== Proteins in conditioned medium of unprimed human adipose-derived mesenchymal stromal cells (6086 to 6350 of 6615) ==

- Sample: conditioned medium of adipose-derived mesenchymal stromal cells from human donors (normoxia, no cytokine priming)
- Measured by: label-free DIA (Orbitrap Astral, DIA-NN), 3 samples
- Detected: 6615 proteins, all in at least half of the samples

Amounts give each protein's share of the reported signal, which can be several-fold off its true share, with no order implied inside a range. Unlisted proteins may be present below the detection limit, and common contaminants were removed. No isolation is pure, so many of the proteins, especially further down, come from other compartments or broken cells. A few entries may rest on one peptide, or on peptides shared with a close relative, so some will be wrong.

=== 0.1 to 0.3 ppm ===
- ABHD4, (Lyso)-N-acylphosphatidylethanolamine lipase [Q8TB40]
- ADAMTSL2, ADAMTS-like protein 2 [Q86TH1] [usual location: secreted]
- ADARB1, Double-stranded RNA-specific editase 1 [P78563] [usual location: nucleus and nucleolus]
- AKAP11, A-kinase anchor protein 11 [Q9UKA4] [usual location: cytoplasm and cytoskeleton]
- ALG3, Dol-P-Man:Man(5)GlcNAc(2)-PP-Dol alpha-1,3-mannosyltransferase [Q92685] [usual location: endoplasmic reticulum]
- AMOTL1, Angiomotin-like protein 1 [Q8IY63] [usual location: cell junction and tight junction]
- ARF3, ADP-ribosylation factor 3 [P61204] [usual location: Golgi and cytoplasm]
- ARL6, ADP-ribosylation factor-like protein 6 [Q9H0F7] [usual location: cell projection and cilium membrane]
- AS3MT, Arsenite methyltransferase [Q9HBK9] [usual location: cytoplasm and cytosol]
- ATN1, Atrophin-1 [P54259] [usual location: nucleus and cytoplasm]
- ATP7A, Copper-transporting ATPase 1 [Q04656] [usual location: Golgi and cell membrane]
- AUH, Methylglutaconyl-CoA hydratase, mitochondrial [Q13825] [usual location: mitochondrion]
- B3GNT8, UDP-GlcNAc:betaGal beta-1,3-N-acetylglucosaminyltransferase 8 [Q7Z7M8] [usual location: Golgi]
- BAK1, Bcl-2 homologous antagonist/killer [Q16611] [usual location: mitochondrion]
- BBS2, BBSome complex member BBS2 [Q9BXC9] [usual location: cell projection and cilium membrane]
- BCR, Breakpoint cluster region protein [P11274] [usual location: postsynaptic density and cell projection]
- BOD1L1, Biorientation of chromosomes in cell division protein 1-like 1 [Q8NFC6] [usual location: chromosome]
- BRD3, Bromodomain-containing protein 3 [Q15059] [usual location: nucleus and chromosome]
- BRPF1, Peregrin [P55201] [usual location: nucleus and chromosome]
- BUD23, 18S rRNA (guanine-N(7))-methyltransferase [O43709] [usual location: nucleus and nucleoplasm]
- C6orf120, UPF0669 protein C6orf120 [Q7Z4R8] [usual location: secreted]
- CACNB3, Voltage-dependent L-type calcium channel subunit beta-3 [P54284] [usual location: cytoplasm]
- CAMKK1, Calcium/calmodulin-dependent protein kinase kinase 1 [Q8N5S9] [usual location: cytoplasm and nucleus]
- CARD16, Caspase recruitment domain-containing protein 16 [Q5EG05]
- CASP1, Caspase-1 [P29466] [usual location: cytoplasm and cell membrane]
- CDKAL1, Threonylcarbamoyladenosine tRNA methylthiotransferase [Q5VV42] [usual location: endoplasmic reticulum]
- CEP41, Centrosomal protein of 41 kDa [Q9BYV8] [usual location: cytoplasm and cytoskeleton]
- CFAP298, Cilia- and flagella-associated protein 298 [P57076] [usual location: cytoplasm and cytoskeleton]
- CNOT4, CCR4-NOT transcription complex subunit 4 [O95628] [usual location: cytoplasm and nucleus]
- CNOT6, CCR4-NOT transcription complex subunit 6 [Q9ULM6] [usual location: cytoplasm and nucleus]
- COA6, Cytochrome c oxidase assembly factor 6 homolog [Q5JTJ3] [usual location: mitochondrion]
- COL25A1, Collagen alpha-1(XXV) chain [Q9BXS0] [usual location: membrane]
- CPTP, Ceramide-1-phosphate transfer protein [Q5TA50] [usual location: cytoplasm and cytosol]
- CTDP1, RNA polymerase II subunit A C-terminal domain phosphatase [Q9Y5B0] [usual location: nucleus and cytoplasm]
- CTDSP1, Carboxy-terminal domain RNA polymerase II polypeptide A small phosphatase 1 [Q9GZU7] [usual location: nucleus]
- CUEDC2, CUE domain-containing protein 2 [Q9H467] [usual location: cytoplasm and nucleus]
- DAGLB, Diacylglycerol lipase-beta [Q8NCG7] [usual location: cell membrane]
- DCAF11, DDB1- and CUL4-associated factor 11 [Q8TEB1]
- DDX31, ATP-dependent DNA helicase DDX31 [Q9H8H2] [usual location: nucleus and nucleolus]
- DDX55, ATP-dependent RNA helicase DDX55 [Q8NHQ9] [usual location: nucleus and nucleoplasm]
- DENND4B, DENN domain-containing protein 4B [O75064] [usual location: Golgi]
- DEPTOR, DEP domain-containing mTOR-interacting protein [Q8TB45] [usual location: lysosome]
- DHRSX, Polyprenol dehydrogenase [Q8N5I4] [usual location: lipid droplet and secreted]
- DHTKD1, 2-oxoadipate dehydrogenase complex component E1 [Q96HY7] [usual location: mitochondrion]
- DIP2C, Disco-interacting protein 2 homolog C [Q9Y2E4]
- DMAP1, DNA methyltransferase 1-associated protein 1 [Q9NPF5] [usual location: nucleus and cytoplasm]
- DNAJC16, DnaJ homolog subfamily C member 16 [Q9Y2G8] [usual location: endoplasmic reticulum]
- DPP8, Dipeptidyl peptidase 8 [Q6V1X1] [usual location: cytoplasm]
- DTX3, Probable E3 ubiquitin-protein ligase DTX3 [Q8N9I9] [usual location: cytoplasm]
- DTX3L, E3 ubiquitin-protein ligase DTX3L [Q8TDB6] [usual location: cytoplasm and nucleus]
- ECD, Protein ecdysoneless homolog [O95905] [usual location: cytoplasm and nucleus]
- EDEM2, ER degradation-enhancing alpha-mannosidase-like protein 2 [Q9BV94] [usual location: endoplasmic reticulum]
- EED, Polycomb protein EED [O75530] [usual location: nucleus and chromosome]
- EFCAB14, EF-hand calcium-binding domain-containing protein 14 [O75071]
- EHMT2, Histone-lysine N-methyltransferase EHMT2 [Q96KQ7] [usual location: nucleus and chromosome]
- EIF4E3, Eukaryotic translation initiation factor 4E type 3 [Q8N5X7]
- ELP5, Elongator complex protein 5 [Q8TE02] [usual location: nucleus and cytoplasm]
- ERCC6L, DNA excision repair protein ERCC-6-like [Q2NKX8] [usual location: chromosome and centromere]
- ERI1, 3'-5' exoribonuclease 1 [Q8IV48] [usual location: cytoplasm and nucleus]
- FBXO3, F-box only protein 3 [Q9UK99] [usual location: nucleus]
- FBXW2, F-box/WD repeat-containing protein 2 [Q9UKT8]
- FBXW9, F-box/WD repeat-containing protein 9 [Q5XUX1]
- FCF1, rRNA-processing protein FCF1 homolog [Q9Y324] [usual location: nucleus and nucleolus]
- FNBP1L, Formin-binding protein 1-like [Q5T0N5] [usual location: cytoplasm and cytoskeleton]
- FPGS, Folylpolyglutamate synthase, mitochondrial [Q05932] [usual location: mitochondrion and cytoplasm]
- FYN, Tyrosine-protein kinase Fyn [P06241] [usual location: cytoplasm and nucleus]
- GATAD2B, Transcriptional repressor p66-beta [Q8WXI9] [usual location: nucleus and chromosome]
- GDF10, Growth/differentiation factor 10 [P55107] [usual location: secreted]
- GPATCH11, G patch domain-containing protein 11 [Q8N954] [usual location: chromosome and centromere]
- GPATCH8, G patch domain-containing protein 8 [Q9UKJ3]
- H2BK1, Histone H2B type 2-K1 [A0A2R8Y619] [usual location: chromosome and nucleus]
- HERC1, Probable E3 ubiquitin-protein ligase HERC1 [Q15751] [usual location: membrane and cytoplasm]
- HLCS, Biotin--protein ligase [P50747] [usual location: cytoplasm and mitochondrion]
- HSD17B8, (3R)-3-hydroxyacyl-CoA dehydrogenase [Q92506] [usual location: mitochondrion]
- IFT46, Intraflagellar transport protein 46 homolog [Q9NQC8] [usual location: cytoplasm and cytoskeleton]
- IFT70A, Intraflagellar transport protein 70A [Q86WT1] [usual location: cell projection and cilium]
- IGSF10, Immunoglobulin superfamily member 10 [Q6WRI0] [usual location: secreted]
- INTS8, Integrator complex subunit 8 [Q75QN2] [usual location: nucleus and chromosome]
- IRAK3, Interleukin-1 receptor-associated kinase 3 [Q9Y616] [usual location: cytoplasm and nucleus]
- IRF2BP1, Interferon regulatory factor 2-binding protein 1 [Q8IU81] [usual location: nucleus]
- KHDRBS3, KH domain-containing, RNA-binding, signal transduction-associated protein 3 [O75525] [usual location: nucleus]
- KIF1B, Kinesin-like protein KIF1B [O60333] [usual location: cytoplasm and cytoskeleton]
- KISS1, Metastasis-suppressor KiSS-1 [Q15726] [usual location: secreted]
- KREMEN1, Kremen protein 1 [Q96MU8] [usual location: cell membrane]
- KRIT1, Krev interaction trapped protein 1 [O00522] [usual location: cytoplasm and cytoskeleton]
- LCMT2, tRNA wybutosine-synthesizing protein 4 [O60294]
- LRFN4, Leucine-rich repeat and fibronectin type-III domain-containing protein 4 [Q6PJG9] [usual location: membrane]
- LRWD1, Leucine-rich repeat and WD repeat-containing protein 1 [Q9UFC0] [usual location: nucleus and chromosome]
- LURAP1L, Leucine rich adaptor protein 1-like [Q8IV03]
- LYRM4, LYR motif-containing protein 4 [Q9HD34] [usual location: mitochondrion and nucleus]
- MAPK7, Mitogen-activated protein kinase 7 [Q13164] [usual location: cytoplasm and nucleus]
- MAPKAPK3, MAP kinase-activated protein kinase 3 [Q16644] [usual location: nucleus and cytoplasm]
- MCC, Colorectal mutant cancer protein [P23508] [usual location: cell membrane and cell projection]
- MDN1, Midasin [Q9NU22] [usual location: nucleus and nucleolus]
- ME3, NADP-dependent malic enzyme, mitochondrial [Q16798] [usual location: mitochondrion]
- MED25, Mediator of RNA polymerase II transcription subunit 25 [Q71SY5] [usual location: nucleus]
- MED9, Mediator of RNA polymerase II transcription subunit 9 [Q9NWA0] [usual location: nucleus]
- MEIS1, Homeobox protein Meis1 [O00470] [usual location: nucleus]
- MENT, Protein MENT [Q9BUN1] [usual location: secreted]
- MLF2, Myeloid leukemia factor 2 [Q15773] [usual location: cytoplasm and nucleus]
- MORC2, ATPase MORC2 [Q9Y6X9] [usual location: nucleus and cytoplasm]
- MORC3, MORC family CW-type zinc finger protein 3 [Q14149] [usual location: nucleus and nucleoplasm]
- MPC1, Mitochondrial pyruvate carrier 1 [Q9Y5U8] [usual location: mitochondrion]
- MRAS, Ras-related protein M-Ras [O14807] [usual location: cell membrane]
- MRPL30, Large ribosomal subunit protein uL30m [Q8TCC3] [usual location: mitochondrion]
- MT-ND3, NADH-ubiquinone oxidoreductase chain 3 [P03897] [usual location: mitochondrion]
- MTHFR, Methylenetetrahydrofolate reductase (NADPH) [P42898]
- MTMR14, Phosphatidylinositol-3,5-bisphosphate 3-phosphatase MTMR14 [Q8NCE2] [usual location: cytoplasm]
- NAA16, N-alpha-acetyltransferase 16, NatA auxiliary subunit [Q6N069]
- NAB2, NGFI-A-binding protein 2 [Q15742] [usual location: nucleus]
- NABP2, SOSS complex subunit B1 [Q9BQ15] [usual location: nucleus]
- NAP1L5, Nucleosome assembly protein 1-like 5 [Q96NT1] [usual location: nucleus]
- NCOA7, Nuclear receptor coactivator 7 [Q8NI08] [usual location: nucleus]
- NEDD1, Protein NEDD1 [Q8NHV4] [usual location: cytoplasm and cytoskeleton]
- NFKBIE, NF-kappa-B inhibitor epsilon [O00221] [usual location: cytoplasm]
- NIPBL, Nipped-B-like protein [Q6KC79] [usual location: nucleus and chromosome]
- NRBP2, Nuclear receptor-binding protein 2 [Q9NSY0] [usual location: cytoplasm]
- NRN1, Neuritin [Q9NPD7] [usual location: cell membrane and synapse]
- NSUN4, 5-cytosine rRNA methyltransferase NSUN4 [Q96CB9] [usual location: mitochondrion]
- NTN4, Netrin-4 [Q9HB63] [usual location: secreted and extracellular space]
- NUBPL, Iron-sulfur cluster transfer protein NUBPL [Q8TB37] [usual location: mitochondrion]
- OGFOD2, 2-oxoglutarate and iron-dependent oxygenase domain-containing protein 2 [Q6N063]
- ORC4, Origin recognition complex subunit 4 [O43929] [usual location: nucleus]
- ORC5, Origin recognition complex subunit 5 [O43913] [usual location: nucleus and chromosome]
- PCNT, Pericentrin [O95613] [usual location: cytoplasm and cytoskeleton]
- PCTP, Phosphatidylcholine transfer protein [Q9UKL6] [usual location: cytoplasm]
- PDE8A, High affinity cAMP-specific and IBMX-insensitive 3',5'-cyclic phosphodiesterase 8A [O60658]
- PEX13, Peroxisomal membrane protein PEX13 [Q92968] [usual location: peroxisome]
- PFKFB4, 6-phosphofructo-2-kinase/fructose-2,6-bisphosphatase 4 [Q16877]
- PHC2, Polyhomeotic-like protein 2 [Q8IXK0] [usual location: nucleus]
- PITPNM1, Membrane-associated phosphatidylinositol transfer protein 1 [O00562] [usual location: cytoplasm and Golgi]
- PLA2G2D, Group IID secretory phospholipase A2 [Q9UNK4] [usual location: secreted]
- PLEKHB2, Pleckstrin homology domain-containing family B member 2 [Q96CS7] [usual location: recycling endosome membrane]
- PLEKHF2, Pleckstrin homology domain-containing family F member 2 [Q9H8W4] [usual location: early endosome membrane and endoplasmic reticulum]
- PNISR, Arginine/serine-rich protein PNISR [Q8TF01] [usual location: nucleus]
- POLA2, DNA polymerase alpha subunit B [Q14181] [usual location: nucleus]
- POLR1E, DNA-directed RNA polymerase I subunit RPA49 [Q9GZS1] [usual location: nucleus and nucleolus]
- POMT2, Protein O-mannosyl-transferase 2 [Q9UKY4] [usual location: endoplasmic reticulum]
- POP5, Ribonuclease P/MRP protein subunit POP5 [Q969H6] [usual location: nucleus and nucleolus]
- PRAG1, Inactive tyrosine-protein kinase PRAG1 [Q86YV5] [usual location: cytoplasm and cell junction]
- RAD1, Cell cycle checkpoint protein RAD1 [O60671] [usual location: nucleus]
- RASAL2, Ras GTPase-activating protein nGAP [Q9UJF2]
- RB1CC1, RB1-inducible coiled-coil protein 1 [Q8TDY2] [usual location: nucleus and cytoplasm]
- RBM5, RNA-binding protein 5 [P52756] [usual location: nucleus]
- RBMS3, RNA-binding motif, single-stranded-interacting protein 3 [Q6XE24] [usual location: cytoplasm]
- RCC1L, RCC1-like G exchanging factor-like protein [Q96I51] [usual location: mitochondrion]
- RCCD1, RCC1 domain-containing protein 1 [A6NED2] [usual location: chromosome]
- RDH13, Retinol dehydrogenase 13 [Q8NBN7] [usual location: mitochondrion]
- RFNG, Beta-1,3-N-acetylglucosaminyltransferase radical fringe [Q9Y644] [usual location: Golgi]
- RMDN2, Regulator of microtubule dynamics protein 2 [Q96LZ7] [usual location: membrane and cytoplasm]
- RNF170, E3 ubiquitin-protein ligase RNF170 [Q96K19] [usual location: endoplasmic reticulum]
- RNGTT, mRNA-capping enzyme [O60942] [usual location: nucleus]
- ROBO4, Roundabout homolog 4 [Q8WZ75]
- RPP25L, Ribonuclease P protein subunit p25-like protein [Q8N5L8] [usual location: nucleus]
- RUNX2, Runt-related transcription factor 2 [Q13950] [usual location: nucleus and cytoplasm]
- RWDD2B, RWD domain-containing protein 2B [P57060]
- S100P, Protein S100-P [P25815] [usual location: nucleus and cytoplasm]
- SAMD4A, Protein Smaug homolog 1 [Q9UPU9] [usual location: cytoplasm and cell projection]
- SAP30BP, SAP30-binding protein [Q9UHR5] [usual location: nucleus]
- SCAI, Protein SCAI [Q8N9R8] [usual location: membrane and nucleus]
- SDHAF2, Succinate dehydrogenase assembly factor 2, mitochondrial [Q9NX18] [usual location: mitochondrion]
- SDK1, Protein sidekick-1 [Q7Z5N4] [usual location: cell membrane and synapse]
- SFSWAP, Splicing factor, suppressor of white-apricot homolog [Q12872] [usual location: nucleus]
- SIRT1, NAD-dependent protein deacetylase sirtuin-1 [Q96EB6] [usual location: nucleus and pml body]
- SIRT5, NAD-dependent protein deacylase sirtuin-5, mitochondrial [Q9NXA8] [usual location: mitochondrion and cytoplasm]
- SLC11A2, Natural resistance-associated macrophage protein 2 [P49281] [usual location: early endosome membrane and apical cell membrane]
- SLC25A19, Mitochondrial thiamine pyrophosphate carrier [Q9HC21] [usual location: mitochondrion]
- SLC7A7, Y+L amino acid transporter 1 [Q9UM01] [usual location: basolateral cell membrane]
- SMC5, Structural maintenance of chromosomes protein 5 [Q8IY18] [usual location: nucleus and chromosome]
- SPHK2, Sphingosine kinase 2 [Q9NRA0] [usual location: cytoplasm and nucleus]
- SPOUT1, 28S rRNA (uridine-N(3))-methyltransferase [Q5T280] [usual location: cytoplasm and cytoskeleton]
- SPTBN2, Spectrin beta chain, non-erythrocytic 2 [O15020] [usual location: cytoplasm and cytoskeleton]
- SS18, Protein SSXT [Q15532] [usual location: nucleus]
- SUPT3H, Transcription initiation protein SPT3 homolog [O75486] [usual location: nucleus]
- SYDE1, Rho GTPase-activating protein SYDE1 [Q6ZW31]
- TAF10, Transcription initiation factor TFIID subunit 10 [Q12962] [usual location: nucleus]
- TANC2, Protein TANC2 [Q9HCD6] [usual location: cell projection and dendritic spine]
- TANGO6, Transport and Golgi organization protein 6 homolog [Q9C0B7] [usual location: membrane]
- TAOK2, Serine/threonine-protein kinase TAO2 [Q9UL54] [usual location: cytoplasmic vesicle membrane and cytoplasm]
- TBC1D20, TBC1 domain family member 20 [Q96BZ9] [usual location: membrane]
- TERF2, Telomeric repeat-binding factor 2 [Q15554] [usual location: nucleus and chromosome]
- TIMMDC1, Complex I assembly factor TIMMDC1, mitochondrial [Q9NPL8] [usual location: mitochondrion]
- TMEM120A, Transmembrane protein 120A [Q9BXJ8] [usual location: cell membrane and nucleus]
- TMEM184C, Transmembrane protein 184C [Q9NVA4] [usual location: membrane]
- TMEM9, Proton-transporting V-type ATPase complex assembly regulator TMEM9 [Q9P0T7] [usual location: lysosome and late endosome membrane]
- TRAF6, TNF receptor-associated factor 6 [Q9Y4K3] [usual location: cytoplasm and cell cortex]
- TRAFD1, TRAF-type zinc finger domain-containing protein 1 [O14545]
- TRIM65, E3 ubiquitin-protein ligase TRIM65 [Q6PJ69] [usual location: cytoplasm]
- TSEN34, tRNA-splicing endonuclease subunit Sen34 [Q9BSV6] [usual location: nucleus and nucleolus]
- TUBGCP4, Gamma-tubulin complex component 4 [Q9UGJ1] [usual location: cytoplasm and cytoskeleton]
- TUBGCP6, Gamma-tubulin complex component 6 [Q96RT7] [usual location: cytoplasm and cytoskeleton]
- TXNRD3, Thioredoxin reductase 3 [Q86VQ6] [usual location: cytoplasm and nucleus]
- UBR7, Putative E3 ubiquitin-protein ligase UBR7 [Q8N806]
- UBTD1, Ubiquitin domain-containing protein 1 [Q9HAC8]
- ULK3, Serine/threonine-protein kinase ULK3 [Q6PHR2] [usual location: cytoplasm]
- UPP1, Uridine phosphorylase 1 [Q16831]
- UTP11, Probable U3 small nucleolar RNA-associated protein 11 [Q9Y3A2] [usual location: nucleus and nucleolus]
- WDR83, WD repeat domain-containing protein 83 [Q9BRX9] [usual location: cytoplasm and lysosome]
- WNT2, Protein Wnt-2 [P09544] [usual location: secreted and extracellular space]
- YY1, Transcriptional repressor protein YY1 [P25490] [usual location: nucleus]
- ZC3H11A, Zinc finger CCCH domain-containing protein 11A [O75152] [usual location: nucleus]
- ZFYVE21, Zinc finger FYVE domain-containing protein 21 [Q9BQ24] [usual location: cell junction and focal adhesion]
- ZFYVE26, Zinc finger FYVE domain-containing protein 26 [Q68DK2] [usual location: cytoplasm and cytoskeleton]
- ZNF384, Zinc finger protein 384 [Q8TF68] [usual location: nucleus]
- ZNF521, Zinc finger protein 521 [Q96K83] [usual location: nucleus]
- ZNF579, Zinc finger protein 579 [Q8NAF0] [usual location: nucleus]

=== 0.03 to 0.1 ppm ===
- ABCD2, ATP-binding cassette sub-family D member 2 [Q9UBJ2] [usual location: peroxisome]
- ADAT3, Probable inactive tRNA-specific adenosine deaminase-like protein 3 [Q96EY9]
- AMZ2, Archaemetzincin-2 [Q86W34]
- AP4E1, AP-4 complex subunit epsilon-1 [Q9UPM8] [usual location: Golgi]
- ARAP3, Arf-GAP with Rho-GAP domain, ANK repeat and PH domain-containing protein 3 [Q8WWN8] [usual location: cytoplasm and cytoskeleton]
- ATPAF2, ATP synthase mitochondrial F1 complex assembly factor 2 [Q8N5M1] [usual location: mitochondrion]
- B3GNT5, Lactosylceramide 1,3-N-acetyl-beta-D-glucosaminyltransferase [Q9BYG0] [usual location: Golgi]
- BAP1, Ubiquitin carboxyl-terminal hydrolase BAP1 [Q92560] [usual location: cytoplasm and nucleus]
- BCAS3, BCAS3 microtubule associated cell migration factor [Q9H6U6] [usual location: nucleus and cytoplasm]
- BOLA1, BolA-like protein 1 [Q9Y3E2] [usual location: mitochondrion]
- CBX8, Chromobox protein homolog 8 [Q9HC52] [usual location: nucleus]
- CES5A, Carboxylesterase 5A [Q6NT32] [usual location: secreted]
- CHD1, Chromodomain-helicase-DNA-binding protein 1 [O14646] [usual location: nucleus and cytoplasm]
- CMC2, COX assembly mitochondrial protein 2 homolog [Q9NRP2] [usual location: mitochondrion]
- COX17, Cytochrome c oxidase copper chaperone [Q14061] [usual location: mitochondrion and cytoplasm]
- CTCF, Transcriptional repressor CTCF [P49711] [usual location: nucleus and nucleoplasm]
- DGUOK, Deoxyguanosine kinase, mitochondrial [Q16854] [usual location: mitochondrion]
- DXO, Decapping and exoribonuclease protein [O77932] [usual location: nucleus]
- EVL, Ena/VASP-like protein [Q9UI08] [usual location: cytoplasm and cytoskeleton]
- FER, Tyrosine-protein kinase Fer [P16591] [usual location: cytoplasm and cytoskeleton]
- FHIP1B, FHF complex subunit HOOK-interacting protein 1B [Q8N612]
- GAN, Gigaxonin [Q9H2C0] [usual location: cytoplasm and cytoskeleton]
- GPRIN1, G protein-regulated inducer of neurite outgrowth 1 [Q7Z2K8] [usual location: cell membrane and cell projection]
- GTF2H3, General transcription factor IIH subunit 3 [Q13889] [usual location: nucleus]
- HDHD3, Haloacid dehalogenase-like hydrolase domain-containing protein 3 [Q9BSH5]
- ITGA10, Integrin alpha-10 [O75578] [usual location: membrane]
- KIF11, Kinesin-like protein KIF11 [P52732] [usual location: cytoplasm and cytoskeleton]
- KMT2D, Histone-lysine N-methyltransferase 2D [O14686] [usual location: nucleus]
- LMO4, LIM domain transcription factor LMO4 [P61968]
- LYSMD2, LysM and putative peptidoglycan-binding domain-containing protein 2 [Q8IV50]
- LZTR1, Leucine-zipper-like transcriptional regulator 1 [Q8N653] [usual location: endomembrane system and recycling endosome]
- MAU2, MAU2 chromatid cohesion factor homolog [Q9Y6X3] [usual location: nucleus and nucleoplasm]
- MICU2, Calcium uptake protein 2, mitochondrial [Q8IYU8] [usual location: mitochondrion]
- MLH1, DNA mismatch repair protein Mlh1 [P40692] [usual location: nucleus and chromosome]
- MRPS18C, Small ribosomal subunit protein bS18m [Q9Y3D5] [usual location: mitochondrion]
- MT1F, Metallothionein-1F [P04733]
- MTFMT, Methionyl-tRNA formyltransferase, mitochondrial [Q96DP5] [usual location: mitochondrion]
- NDUFAF7, Protein arginine methyltransferase NDUFAF7, mitochondrial [Q7L592] [usual location: mitochondrion]
- NRCAM, Neuronal cell adhesion molecule [Q92823] [usual location: cell membrane and cell projection]
- NUP42, Nucleoporin NUP42 [O15504] [usual location: nucleus and nuclear pore complex]
- NUS1, Dehydrodolichyl diphosphate synthase complex subunit NUS1 [Q96E22] [usual location: endoplasmic reticulum]
- PAFAH2, Platelet-activating factor acetylhydrolase 2, cytoplasmic [Q99487] [usual location: cytoplasm and membrane]
- PHRF1, PHD and RING finger domain-containing protein 1 [Q9P1Y6]
- PIGQ, Phosphatidylinositol N-acetylglucosaminyltransferase subunit Q [Q9BRB3] [usual location: membrane]
- PRIM1, DNA primase small subunit [P49642]
- RIOK2, Serine/threonine-protein kinase RIO2 [Q9BVS4] [usual location: cytoplasm]
- RPAP2, Putative RNA polymerase II subunit B1 CTD phosphatase RPAP2 [Q8IXW5] [usual location: cytoplasm and nucleus]
- RSRC2, Arginine/serine-rich coiled-coil protein 2 [Q7L4I2]
- SELENOO, Protein adenylyltransferase SelO, mitochondrial [Q9BVL4] [usual location: mitochondrion]
- SIPA1L3, Signal-induced proliferation-associated 1-like protein 3 [O60292] [usual location: apical cell membrane]
- SLC1A3, Excitatory amino acid transporter 1 [P43003] [usual location: cell membrane]
- SP3, Transcription factor Sp3 [Q02447] [usual location: nucleus and pml body]
- STK11IP, Serine/threonine-protein kinase 11-interacting protein [Q8N1F8] [usual location: cytoplasm]
- TMEM179B, Transmembrane protein 179B [Q7Z7N9] [usual location: membrane]
- UNK, RING finger protein unkempt homolog [Q9C0B0] [usual location: cytoplasm]
- UPRT, Uracil phosphoribosyltransferase homolog [Q96BW1] [usual location: cytoplasm and nucleus]
- URB1, Nucleolar pre-ribosomal-associated protein 1 [O60287] [usual location: nucleus and nucleolus]
- USP16, Ubiquitin carboxyl-terminal hydrolase 16 [Q9Y5T5] [usual location: nucleus and cytoplasm]
- WIPF2, WAS/WASL-interacting protein family member 2 [Q8TF74] [usual location: cytoplasm and cytoskeleton]